**Uncharacterized protein (ZMO0092), Zymomonas mobilis**

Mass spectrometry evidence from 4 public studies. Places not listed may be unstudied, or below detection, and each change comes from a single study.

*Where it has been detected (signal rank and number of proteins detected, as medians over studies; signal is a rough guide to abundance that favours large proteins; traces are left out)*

cultured cells | rank 1000 of 1600 (3 studies, 1000 to 1100)

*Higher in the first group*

cellobiose-adapted growth vs glucose growth [extracellular fraction (culture supernatant) of Zymomonas mobilis ZM4 expressing Caulobacter crescentus glycosyl hydrolase GH3]: 2.3-fold (n=3)
sucrose-adapted growth vs glucose growth [extracellular fraction (culture supernatant) of Zymomonas mobilis ZM4 expressing Caulobacter crescentus glycosyl hydrolase GH3]: 1.8-fold (n=3)
100% hydrolysate vs minimal medium [Zymomonas mobilis ZM4 cultures grown anaerobically]: 1.9-fold (n=3)